== cyp24a1 (Cytochrome P450, family 24, subfamily A, polypeptide 1) in Danio rerio ==

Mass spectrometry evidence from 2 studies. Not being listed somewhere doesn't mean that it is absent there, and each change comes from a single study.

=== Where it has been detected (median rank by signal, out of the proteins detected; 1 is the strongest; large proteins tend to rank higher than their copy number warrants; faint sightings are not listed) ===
liver: rank 3300 of 5200 (1 study)

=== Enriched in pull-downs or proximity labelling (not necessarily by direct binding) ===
BONCAT (DBCO-agarose click) pull-downs from whole zebrafish larvae; AHA-labeled (4 mM, 48 h) vs unlabeled control: quantified only in AHA 48 h (n=3)
BONCAT (DBCO-agarose click) pull-downs from whole zebrafish larvae; AHA-labeled (12 h, day) vs unlabeled control: quantified only in AHA day (n=3)